Title: Bos taurus UBE2D3 (Ubiquitin-conjugating enzyme E2 D3)

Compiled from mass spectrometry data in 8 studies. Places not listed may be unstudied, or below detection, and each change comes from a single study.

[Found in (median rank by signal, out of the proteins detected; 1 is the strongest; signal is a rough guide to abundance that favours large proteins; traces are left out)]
myoblasts	#710 of 4800 (1 study)
sperm	#520 of 1700 (3 studies, 490 to 690)
oocytes	#390 of 560 (1 study)
cumulus cells	#800 of 2100 (1 study)
corpus luteum	#1000 of 1700 (1 study)

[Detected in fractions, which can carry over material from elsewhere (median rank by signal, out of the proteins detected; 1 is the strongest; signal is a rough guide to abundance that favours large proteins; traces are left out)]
lens cortex, insoluble fraction	#360 of 1200 (1 study)
seminal plasma, extracellular vesicles	#450 of 1800 (1 study)

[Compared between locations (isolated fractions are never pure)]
insoluble fraction of lens cortex fiber cells from bovine lenses; outer cortex region 1 vs outer cortex region 2: 1.9-fold lower (n=4)